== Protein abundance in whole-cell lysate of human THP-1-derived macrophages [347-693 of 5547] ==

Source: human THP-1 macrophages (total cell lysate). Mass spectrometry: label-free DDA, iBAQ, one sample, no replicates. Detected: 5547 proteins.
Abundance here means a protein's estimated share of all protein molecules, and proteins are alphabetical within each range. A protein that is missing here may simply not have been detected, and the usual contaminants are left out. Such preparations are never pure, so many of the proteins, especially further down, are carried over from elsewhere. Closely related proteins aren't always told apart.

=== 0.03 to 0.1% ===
Symbol,Protein name,Usual location
ABHD14B,Putative protein-lysine deacylase ABHD14B,cytoplasm and nucleus
ACADM,"Medium-chain specific acyl-CoA dehydrogenase, mitochondrial",mitochondrion
ACAT1,"Acetyl-CoA acetyltransferase, mitochondrial",mitochondrion
ACLY,ATP-citrate synthase,cytoplasm and cytosol
AKR1A1,Aldo-keto reductase family 1 member A1,cytoplasm and cytosol
AKR1B1,Aldo-keto reductase family 1 member B1,cytoplasm
ALDH9A1,4-trimethylaminobutyraldehyde dehydrogenase,cytoplasm and cytosol
ALDOC,Fructose-bisphosphate aldolase C,
ALOX5AP,Arachidonate 5-lipoxygenase-activating protein,nucleus and endoplasmic reticulum
ALYREF,THO complex subunit 4,nucleus and cytoplasm
ANP32B,Acidic leucine-rich nuclear phosphoprotein 32 family member B,nucleus and cytoplasm
ANPEP,Aminopeptidase N,cell membrane
ANXA4,Annexin A4,zymogen granule membrane
ANXA6,Annexin A6,cytoplasm and melanosome
APBB1IP,Amyloid beta A4 precursor protein-binding family B member 1-interacting protein,cell membrane and cell projection
APEX1,DNA repair nuclease/redox regulator APEX1,nucleus and nucleolus
APRT,Adenine phosphoribosyltransferase,cytoplasm
ARF4,ADP-ribosylation factor 4,Golgi and membrane
ARL6IP5,PRA1 family protein 3,endoplasmic reticulum and cell membrane
ARL8B,ADP-ribosylation factor-like protein 8B,late endosome membrane and lysosome
ARPC1B,Actin-related protein 2/3 complex subunit 1B,cytoplasm and cytoskeleton
ATIC,Bifunctional purine biosynthesis protein ATIC,cytoplasm and cytosol
ATP1A1,Sodium/potassium-transporting ATPase subunit alpha-1,cell membrane and basolateral cell membrane
ATP2A2,Sarcoplasmic/endoplasmic reticulum calcium ATPase 2,endoplasmic reticulum and sarcoplasmic reticulum membrane
ATP5F1D,"ATP synthase F(1) complex subunit delta, mitochondrial",mitochondrion
ATP5F1EP2/ATP5F1E,"ATP synthase subunit epsilon-like protein, mitochondrial",mitochondrion
ATP5MG,"ATP synthase F(0) complex subunit g, mitochondrial",mitochondrion
ATP5PB,"ATP synthase peripheral stalk subunit b, mitochondrial",mitochondrion
ATP5PD,"ATP synthase peripheral stalk subunit d, mitochondrial",mitochondrion
ATP6V0D1,V-type proton ATPase subunit d 1,membrane and lysosome
ATP6V1A,V-type proton ATPase catalytic subunit A,cytoplasm and cytosol
ATP6V1B2,"V-type proton ATPase subunit B, brain isoform",apical cell membrane and melanosome
ATP6V1G1,V-type proton ATPase subunit G 1,apical cell membrane
BANF1,Barrier-to-autointegration factor,nucleus and chromosome
BID,BH3-interacting domain death agonist,cytoplasm and mitochondrion
BLVRB,Flavin reductase (NADPH),cytoplasm
BOLA2,BolA-like protein 2,cytoplasm and nucleus
BSG,Basigin,melanosome and cell membrane
C1QBP,"Complement component 1 Q subcomponent-binding protein, mitochondrial",mitochondrion and nucleus
CAB39,Calcium-binding protein 39,cytoplasm
CACYBP,Calcyclin-binding protein,nucleus and cytoplasm
CALU,Calumenin,endoplasmic reticulum and Golgi
CBX3,Chromobox protein homolog 3,nucleus
CD63,CD63 antigen,cell membrane and lysosome
CD9,CD9 antigen,cell membrane and membrane
CDC37,Hsp90 co-chaperone Cdc37,cytoplasm
CDV3,Protein CDV3 homolog,cytoplasm
CES1,Liver carboxylesterase 1,endoplasmic reticulum and cytoplasm
CLIC4,Chloride intracellular channel protein 4,cytoplasm and cytoskeleton
CNDP2,Cytosolic non-specific dipeptidase,cytoplasm
CNPY3,Protein canopy homolog 3,endoplasmic reticulum
COPG1,Coatomer subunit gamma-1,cytoplasm and Golgi
CORO1B,Coronin-1B,cytoplasm and cytoskeleton
COX4I1,"Cytochrome c oxidase subunit 4 isoform 1, mitochondrial",mitochondrion
COX5A,"Cytochrome c oxidase subunit 5A, mitochondrial",mitochondrion
CRIP1,Cysteine-rich protein 1,
CSRP1,Cysteine and glycine-rich protein 1,nucleus
CTPS1,CTP synthase 1,cytoplasm and cytosol
CTSC,Dipeptidyl peptidase 1,lysosome
CYB5R3,NADH-cytochrome b5 reductase 3,endoplasmic reticulum and mitochondrion
CYRIB,CYFIP-related Rac1 interactor B,membrane and mitochondrion
DARS1,"Aspartate--tRNA ligase, cytoplasmic",cytoplasm and cytosol
DBNL,Drebrin-like protein,cytoplasm and cytoskeleton
DDOST,Dolichyl-diphosphooligosaccharide--protein glycosyltransferase 48 kDa subunit,endoplasmic reticulum
DDT/DDTL,D-dopachrome decarboxylase,cytoplasm
DDX3X,ATP-dependent RNA helicase DDX3X,
DDX5,Probable ATP-dependent RNA helicase DDX5,nucleus and nucleolus
DLD,"Dihydrolipoyl dehydrogenase, mitochondrial",mitochondrion and nucleus
DNPH1,5-hydroxymethyl-dUMP N-hydrolase,cytoplasm and nucleus
DSTN,Destrin,
DUSP3,Dual specificity protein phosphatase 3,nucleus and cytoplasm
DYNLL1,"Dynein light chain 1, cytoplasmic",cytoplasm and cytoskeleton
EBP,"3-beta-hydroxysteroid-Delta(8),Delta(7)-isomerase",endoplasmic reticulum and nucleus
ECH1,"Delta(3,5)-Delta(2,4)-dienoyl-CoA isomerase, mitochondrial",mitochondrion and peroxisome
ECHS1,"Enoyl-CoA hydratase, mitochondrial",mitochondrion
EIF1/EIF1B,Eukaryotic translation initiation factor 1,cytoplasm
EIF2S1,Eukaryotic translation initiation factor 2 subunit 1,cytoplasm and stress granule
EIF2S3/EIF2S3B,Eukaryotic translation initiation factor 2 subunit 3,cytoplasm and cytosol
EIF4A3,Eukaryotic initiation factor 4A-III,nucleus and cytoplasm
EIF6,Eukaryotic translation initiation factor 6,cytoplasm and nucleus
ELOB,Elongin-B,nucleus
ELOC,Elongin-C,nucleus
ERLIN2,Erlin-2,endoplasmic reticulum
ERP44,Endoplasmic reticulum resident protein 44,endoplasmic reticulum
ESYT1,Extended synaptotagmin-1,endoplasmic reticulum and cell membrane
ETFA,"Electron transfer flavoprotein subunit alpha, mitochondrial",mitochondrion
ETFB,Electron transfer flavoprotein subunit beta,mitochondrion
ETHE1,"Persulfide dioxygenase ETHE1, mitochondrial",cytoplasm and nucleus
EVL,Ena/VASP-like protein,cytoplasm and cytoskeleton
FASN,Fatty acid synthase,cytoplasm and melanosome
FAU,Ubiquitin-like FUBI-ribosomal protein eS30 fusion protein,cytoplasm and nucleus
FDPS,Farnesyl pyrophosphate synthase,cytoplasm
FH,"Fumarate hydratase, mitochondrial",mitochondrion and cytoplasm
FKBP2,Peptidyl-prolyl cis-trans isomerase FKBP2,endoplasmic reticulum
FUS,RNA-binding protein FUS,nucleus
G3BP1,Ras GTPase-activating protein-binding protein 1,cytoplasm and cytosol
GLUD1,"Glutamate dehydrogenase 1, mitochondrial",mitochondrion and endoplasmic reticulum
GNG5,Guanine nucleotide-binding protein G(I)/G(S)/G(O) subunit gamma-5,cell membrane
GNPDA1,Glucosamine-6-phosphate deaminase 1,cytoplasm
GSR,"Glutathione reductase, mitochondrial",mitochondrion and cytoplasm
GSTK1,Glutathione S-transferase kappa 1,peroxisome
HADH,"Hydroxyacyl-coenzyme A dehydrogenase, mitochondrial",mitochondrion
HCLS1,Hematopoietic lineage cell-specific protein,membrane and cytoplasm
HDGF,Hepatoma-derived growth factor,nucleus and cytoplasm
HEXB,Beta-hexosaminidase subunit beta,lysosome and cytoplasmic vesicle
HLA-A,"HLA class I histocompatibility antigen, A alpha chain",cell membrane and endoplasmic reticulum
HM13,Signal peptide peptidase,endoplasmic reticulum and membrane
HNRNPAB,Heterogeneous nuclear ribonucleoprotein A/B,nucleus and cytoplasm
HNRNPF,Heterogeneous nuclear ribonucleoprotein F,nucleus and nucleoplasm
HPRT1,Hypoxanthine-guanine phosphoribosyltransferase,cytoplasm
HSD17B10,3-hydroxyacyl-CoA dehydrogenase type-2,mitochondrion
HSD17B12,Very-long-chain 3-oxoacyl-CoA reductase,endoplasmic reticulum
HSD17B4,Peroxisomal multifunctional enzyme type 2,peroxisome
HYOU1,Hypoxia up-regulated protein 1,endoplasmic reticulum
IL1B,Interleukin-1 beta,cytoplasm and cytosol
ILF2,Interleukin enhancer-binding factor 2,nucleus and nucleolus
ILF3,Interleukin enhancer-binding factor 3,nucleus and nucleolus
KARS1,Lysine--tRNA ligase,cytoplasm and cytosol
KHDRBS1,"KH domain-containing, RNA-binding, signal transduction-associated protein 1",nucleus and cytoplasm
KHSRP,Far upstream element-binding protein 2,nucleus and cytoplasm
KPNB1,Importin subunit beta-1,cytoplasm and nucleus
LAMP1,Lysosome-associated membrane glycoprotein 1,lysosome and endosome membrane
LAMTOR2,Ragulator complex protein LAMTOR2,late endosome membrane and lysosome
LIMS1,LIM and senescent cell antigen-like-containing domain protein 1,cell junction and focal adhesion
LRRC59,Leucine-rich repeat-containing protein 59,microsome membrane and endoplasmic reticulum
LSM3,U6 snRNA-associated Sm-like protein LSm3,nucleus
LTA4H,Leukotriene A-4 hydrolase,cytoplasm
MANF,Mesencephalic astrocyte-derived neurotrophic factor,secreted and endoplasmic reticulum
MAPK1,Mitogen-activated protein kinase 1,cytoplasm and cytoskeleton
MAPRE1,Microtubule-associated protein RP/EB family member 1,cytoplasm and cytoskeleton
MAT2A,S-adenosylmethionine synthase isoform type-2,
MGST3,"Glutathione S-transferase 3, mitochondrial",mitochondrion
MICOS10,MICOS complex subunit MIC10,mitochondrion
MT-ATP6,ATP synthase F(0) complex subunit a,mitochondrion
MT-CO2,Cytochrome c oxidase subunit 2,mitochondrion
MTCH2,Mitochondrial carrier homolog 2,mitochondrion
MTPN,Myotrophin,cytoplasm and nucleus
MYDGF,Myeloid-derived growth factor,secreted and endoplasmic reticulum
NAP1L1,Nucleosome assembly protein 1-like 1,nucleus and melanosome
NAPRT,Nicotinate phosphoribosyltransferase,cytoplasm and cytosol
NEDD8,Ubiquitin-like protein NEDD8,nucleus
NNT,"NAD(P) transhydrogenase, mitochondrial",mitochondrion
NPC2,NPC intracellular cholesterol transporter 2,secreted and endoplasmic reticulum
NQO1,NAD(P)H dehydrogenase [quinone] 1,cytoplasm and cytosol
NRGN,Neurogranin,
NSF,Vesicle-fusing ATPase,cytoplasm
OLA1,Obg-like ATPase 1,cytoplasm and nucleus
OSTC,Oligosaccharyltransferase complex subunit OSTC,endoplasmic reticulum and membrane
OSTF1,Osteoclast-stimulating factor 1,cytoplasm
OTUB1,Ubiquitin thioesterase OTUB1,cytoplasm
PA2G4,Proliferation-associated protein 2G4,cytoplasm and nucleus
PABPC1/PABPC3,Polyadenylate-binding protein 1,cytoplasm and stress granule
PABPC4,Polyadenylate-binding protein 4,cytoplasm
PACSIN2,Protein kinase C and casein kinase substrate in neurons protein 2,cytoplasm and cytoskeleton
PARP1,Poly [ADP-ribose] polymerase 1,chromosome and nucleus
PDCD6IP,Programmed cell death 6-interacting protein,cytoplasm and cytosol
PDIA4,Protein disulfide-isomerase A4,endoplasmic reticulum and melanosome
PDXK,Pyridoxal kinase,cytoplasm and cytosol
PEA15,Astrocytic phosphoprotein PEA-15,cytoplasm
PFKP,"ATP-dependent 6-phosphofructokinase, platelet type",cytoplasm
PGLS,6-phosphogluconolactonase,cytoplasm
PGM2,Phosphopentomutase,cytoplasm and cytosol
PHB1,Prohibitin 1,mitochondrion and nucleus
PHB2,Prohibitin-2,mitochondrion and cytoplasm
PHPT1,14 kDa phosphohistidine phosphatase,cytoplasm
PLEK,Pleckstrin,
PLIN2,Perilipin-2,membrane and lipid droplet
PLIN3,Perilipin-3,lipid droplet and endosome membrane
PMVK,Phosphomevalonate kinase,cytoplasm and cytosol
PPA1,Inorganic pyrophosphatase,cytoplasm
PPCS,Phosphopantothenate--cysteine ligase,
PPIH,Peptidyl-prolyl cis-trans isomerase H,nucleus and cytoplasm
PPP1CA,Serine/threonine-protein phosphatase PP1-alpha catalytic subunit,cytoplasm and nucleus
PPP2R1A,Serine/threonine-protein phosphatase 2A 65 kDa regulatory subunit A alpha isoform,cytoplasm and nucleus
PRDX2,Peroxiredoxin-2,cytoplasm
PRDX4,Peroxiredoxin-4,cytoplasm and endoplasmic reticulum
PRMT1,Protein arginine N-methyltransferase 1,nucleus and nucleoplasm
PSAP,Prosaposin,lysosome and secreted
PSMA1,Proteasome subunit alpha type-1,cytoplasm and nucleus
PSMA2,Proteasome subunit alpha type-2,cytoplasm and nucleus
PSMA6,Proteasome subunit alpha type-6,cytoplasm and nucleus
PSMB2,Proteasome subunit beta type-2,cytoplasm and nucleus
PSMB3,Proteasome subunit beta type-3,cytoplasm and nucleus
PSMB4,Proteasome subunit beta type-4,cytoplasm and nucleus
PSMB8,Proteasome subunit beta type-8,cytoplasm and nucleus
PSMC2,26S proteasome regulatory subunit 7,cytoplasm
PSMC4,26S proteasome regulatory subunit 6B,cytoplasm and nucleus
PYCARD,Apoptosis-associated speck-like protein containing a CARD,cytoplasm and inflammasome
RAB10,Ras-related protein Rab-10,cytoplasmic vesicle membrane and Golgi
RAB14,Ras-related protein Rab-14,recycling endosome and early endosome membrane
RAB2A,Ras-related protein Rab-2A,endoplasmic reticulum and melanosome
RAB5C,Ras-related protein Rab-5C,cell membrane and early endosome membrane
RAB6A,Ras-related protein Rab-6A,Golgi and cytoplasmic vesicle
RANBP1,Ran-specific GTPase-activating protein,
RAP1A,Ras-related protein Rap-1A,cell membrane and cytoplasm
RARS1,"Arginine--tRNA ligase, cytoplasmic",cytoplasm and cytosol
RBBP4,Histone-binding protein RBBP4,nucleus and chromosome
RBMX,"RNA-binding motif protein, X chromosome",nucleus
RHOG,Rho-related GTP-binding protein RhoG,cell membrane
RPS15A,Small ribosomal subunit protein uS8,cytoplasm and nucleus
S100A10,Protein S100-A10,
SAR1A,Small COPII coat GTPase SAR1A,endoplasmic reticulum and Golgi
SCARB2,Lysosome membrane protein 2,lysosome
SCP2,Sterol carrier protein 2,peroxisome and cytoplasm
SDCBP,Syntenin-1,cell junction and focal adhesion
SEC22B,Vesicle-trafficking protein SEC22b,endoplasmic reticulum and Golgi
SEC61B,Protein transport protein Sec61 subunit beta,endoplasmic reticulum
SERPINH1,Serpin H1,endoplasmic reticulum
SFN,14-3-3 protein sigma,cytoplasm and nucleus
SFXN3,Sideroflexin-3,mitochondrion
SGTA,Small glutamine-rich tetratricopeptide repeat-containing protein alpha,cytoplasm and nucleus
SH3BGRL,Adapter SH3BGRL,cytoplasm and cytosol
SHMT2,"Serine hydroxymethyltransferase, mitochondrial",mitochondrion and cytoplasm
SLC25A1,"Tricarboxylate transport protein, mitochondrial",mitochondrion
SMAP2,Stromal membrane-associated protein 2,cytoplasm
SND1,Staphylococcal nuclease domain-containing protein 1,cytoplasm and nucleus
SNRPB/SNRPN,Small nuclear ribonucleoprotein-associated proteins B and B',cytoplasm and cytosol
SNRPD2,Small nuclear ribonucleoprotein Sm D2,cytoplasm and cytosol
SNRPD3,Small nuclear ribonucleoprotein Sm D3,cytoplasm and cytosol
SNRPE,Small nuclear ribonucleoprotein E,cytoplasm and cytosol
SNRPG/SNRPGP15,Small nuclear ribonucleoprotein G,cytoplasm and cytosol
SNU13,NHP2-like protein 1,nucleus and nucleolus
SRSF3,Serine/arginine-rich splicing factor 3,nucleus and cytoplasm
SRSF7,Serine/arginine-rich splicing factor 7,nucleus and cytoplasm
SSB,Lupus La protein,nucleus
SSBP1,"Single-stranded DNA-binding protein, mitochondrial",mitochondrion
SSR4,Translocon-associated protein subunit delta,endoplasmic reticulum
ST13/ST13P5/ST13P4,Hsc70-interacting protein,cytoplasm
STK10,Serine/threonine-protein kinase 10,cell membrane
STMN1,Stathmin,cytoplasm and cytoskeleton
SUMO2,Small ubiquitin-related modifier 2,nucleus and pml body
TARS1,"Threonine--tRNA ligase 1, cytoplasmic",cytoplasm
TECR,Very-long-chain enoyl-CoA reductase,endoplasmic reticulum
TMEM33,Transmembrane protein 33,endoplasmic reticulum and melanosome
TMT1B,Thiol S-methyltransferase TMT1B,endoplasmic reticulum and lipid droplet
TPD52L2,Tumor protein D54,
TPP1,Tripeptidyl-peptidase 1,lysosome and melanosome
TRIM28,Transcription intermediary factor 1-beta,nucleus
TUBB6,Tubulin beta-6 chain,cytoplasm and cytoskeleton
TWF2,Twinfilin-2,cytoplasm and cytoskeleton
TXNDC12,Thioredoxin domain-containing protein 12,endoplasmic reticulum
TXNRD1,"Thioredoxin reductase 1, cytoplasmic",cytoplasm and nucleus
TYROBP,TYRO protein tyrosine kinase-binding protein,cell membrane
U2AF1,Splicing factor U2AF 35 kDa subunit,nucleus
UBA1,Ubiquitin-like modifier-activating enzyme 1,cytoplasm and mitochondrion
UBE2D3,Ubiquitin-conjugating enzyme E2 D3,cell membrane and endosome membrane
UBE2G2,Ubiquitin-conjugating enzyme E2 G2,endoplasmic reticulum and lipid droplet
UBE2I,SUMO-conjugating enzyme UBC9,nucleus and cytoplasm
UBE2V1,Ubiquitin-conjugating enzyme E2 variant 1,nucleus
UFC1,Ubiquitin-fold modifier-conjugating enzyme 1,
UQCR10,Cytochrome b-c1 complex subunit 9,mitochondrion
UQCRB,Cytochrome b-c1 complex subunit 7,mitochondrion
UQCRC1,"Cytochrome b-c1 complex subunit 1, mitochondrial",mitochondrion
UQCRQ,Cytochrome b-c1 complex subunit 8,mitochondrion
VAMP8,Vesicle-associated membrane protein 8,lysosome and early endosome membrane
VARS1,Valine--tRNA ligase,
VASP,Vasodilator-stimulated phosphoprotein,cytoplasm and cytoskeleton
VPS29,Vacuolar protein sorting-associated protein 29,cytoplasm and membrane
XRCC5,X-ray repair cross-complementing protein 5,nucleus and nucleolus
YBX1,Y-box-binding protein 1,cytoplasm and nucleus
YWHAH,14-3-3 protein eta,

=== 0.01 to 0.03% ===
Gene name,Protein name,Usual location
AARS1,"Alanine--tRNA ligase, cytoplasmic",cytoplasm and nucleus
ACSL1,Long-chain-fatty-acid--CoA ligase 1,mitochondrion and peroxisome
ADH5,Alcohol dehydrogenase class-3,cytoplasm
ADK,Adenosine kinase,nucleus and cytoplasm
AHSA1,Activator of 90 kDa heat shock protein ATPase homolog 1,cytoplasm and cytosol
AIMP1,Aminoacyl tRNA synthase complex-interacting multifunctional protein 1,nucleus and cytoplasm
AKR7A2,Aflatoxin B1 aldehyde reductase member 2,mitochondrion and Golgi
AP2B1,AP-2 complex subunit beta,cell membrane and membrane
ARCN1,Coatomer subunit delta,cytoplasm and Golgi
ASS1,Argininosuccinate synthase,cytoplasm and cytosol
ATP6V0C,V-type proton ATPase 16 kDa proteolipid subunit c,cytoplasmic vesicle and clathrin-coated vesicle membrane
BUB3,Mitotic checkpoint protein BUB3,nucleus and chromosome
COLGALT1,Procollagen galactosyltransferase 1,endoplasmic reticulum
COPA,Coatomer subunit alpha,cytoplasm and Golgi
COPB1,Coatomer subunit beta,cytoplasm and Golgi
COPB2,Coatomer subunit beta',cytoplasm and cytosol
COX5B,"Cytochrome c oxidase subunit 5B, mitochondrial",mitochondrion
CPSF7,Cleavage and polyadenylation specificity factor subunit 7,nucleus and cytoplasm
CYC1,"Cytochrome c1, heme protein, mitochondrial",mitochondrion
DHX9,ATP-dependent RNA helicase A,nucleus and nucleoplasm
EHD4,EH domain-containing protein 4,early endosome membrane and recycling endosome membrane
EIF1AX,"Eukaryotic translation initiation factor 1A, X-chromosomal",cytoplasm
EIF3F,Eukaryotic translation initiation factor 3 subunit F,cytoplasm
EIF3J,Eukaryotic translation initiation factor 3 subunit J,cytoplasm
EIF4E,Eukaryotic translation initiation factor 4E,cytoplasm and p-body
ELAVL1,ELAV-like protein 1,cytoplasm and nucleus
EPRS1,Bifunctional glutamate/proline--tRNA ligase,cytoplasm and cytosol
EZR,Ezrin,apical cell membrane and cell projection
FBL,rRNA 2'-O-methyltransferase fibrillarin,nucleus and nucleolus
GNB1,Guanine nucleotide-binding protein G(I)/G(S)/G(T) subunit beta-1,
GPNMB,Transmembrane glycoprotein NMB,cell membrane and melanosome membrane
HMGCS1,"Hydroxymethylglutaryl-CoA synthase, cytoplasmic",cytoplasm
ICAM1,Intercellular adhesion molecule 1,membrane
ILK,Scaffold protein ILK,cell junction and focal adhesion
ISG15,Ubiquitin-like protein ISG15,cytoplasm and secreted
LAMP2,Lysosome-associated membrane glycoprotein 2,lysosome and endosome membrane
LAMTOR5,Ragulator complex protein LAMTOR5,lysosome and cytoplasm
LONP1,"Lon protease homolog, mitochondrial",mitochondrion
MATR3,Matrin-3,nucleus
MCTS1/MCTS2,Malignant T-cell-amplified sequence 1,cytoplasm
MLEC,Malectin,endoplasmic reticulum
MPC2,Mitochondrial pyruvate carrier 2,mitochondrion
NAP1L4,Nucleosome assembly protein 1-like 4,nucleus and cytoplasm
NARS1,"Asparagine--tRNA ligase, cytoplasmic",cytoplasm
NUCB1,Nucleobindin-1,Golgi and cytoplasm
NUDC,Nuclear migration protein nudC,cytoplasm and cytoskeleton
NUDT21,Cleavage and polyadenylation specificity factor subunit 5,nucleus and cytoplasm
NUDT5,ADP-sugar pyrophosphatase,nucleus
PAICS,Bifunctional phosphoribosylaminoimidazole carboxylase/phosphoribosylaminoimidazole succinocarboxamide synthetase,
PAK2,Serine/threonine-protein kinase PAK 2,cytoplasm and nucleus
PDCD6,Programmed cell death protein 6,endoplasmic reticulum and cytoplasmic vesicle
PPA2,"Inorganic pyrophosphatase 2, mitochondrial",mitochondrion
PPP2CB,Serine/threonine-protein phosphatase 2A catalytic subunit beta isoform,cytoplasm and nucleus
PRPS1,Ribose-phosphate pyrophosphokinase 1,
PSMB9,Proteasome subunit beta type-9,cytoplasm and nucleus
PSMC5,26S proteasome regulatory subunit 8,cytoplasm and nucleus
PSMC6,26S proteasome regulatory subunit 10B,cytoplasm and nucleus
PSMD11,26S proteasome non-ATPase regulatory subunit 11,nucleus and cytoplasm
PSMD13,26S proteasome non-ATPase regulatory subunit 13,
PSMD7,26S proteasome non-ATPase regulatory subunit 7,
PYGB,"Glycogen phosphorylase, brain form",
QPRT,Nicotinate-nucleotide pyrophosphorylase [carboxylating],
RAD23B,UV excision repair protein RAD23 homolog B,nucleus and cytoplasm
RALY,RNA-binding protein Raly,nucleus
RBM3,RNA-binding protein 3,nucleus and cytoplasm
RBM8A,RNA-binding protein 8A,nucleus and cytoplasm
RBX1,E3 ubiquitin-protein ligase RBX1,cytoplasm and nucleus
RNASET2,Ribonuclease T2,secreted and lysosome
RPS17,Small ribosomal subunit protein eS17,cytoplasm and nucleus
SEC61A1/SEC61A2,Protein transport protein Sec61 subunit alpha isoform 1,endoplasmic reticulum
SEPTIN2,Septin-2,cytoplasm and cytoskeleton
SLC16A3,Monocarboxylate transporter 4,cell membrane and basolateral cell membrane
SLC25A24,Mitochondrial adenyl nucleotide antiporter SLC25A24,mitochondrion
SNRNP70,U1 small nuclear ribonucleoprotein 70 kDa,nucleus and nucleoplasm
SNX2,Sorting nexin-2,early endosome membrane and cell projection
SPCS2,Signal peptidase complex subunit 2,endoplasmic reticulum
SRSF6,Serine/arginine-rich splicing factor 6,nucleus
SYNGR2,Synaptogyrin-2,cytoplasmic vesicle membrane and cytoplasmic vesicle
TMED2,Transmembrane emp24 domain-containing protein 2,cytoplasmic vesicle membrane and cytoplasmic vesicle
TMSB10,Thymosin beta-10,cytoplasm and cytoskeleton
TMX1,Thioredoxin-related transmembrane protein 1,endoplasmic reticulum and mitochondrion
TUBB3,Tubulin beta-3 chain,cytoplasm and cytoskeleton
TXNDC17,Thioredoxin domain-containing protein 17,cytoplasm
TYMP,Thymidine phosphorylase,
VAPA,Vesicle-associated membrane protein-associated protein A,endoplasmic reticulum and cell membrane
YARS1,"Tyrosine--tRNA ligase, cytoplasmic",cytoplasm and nucleus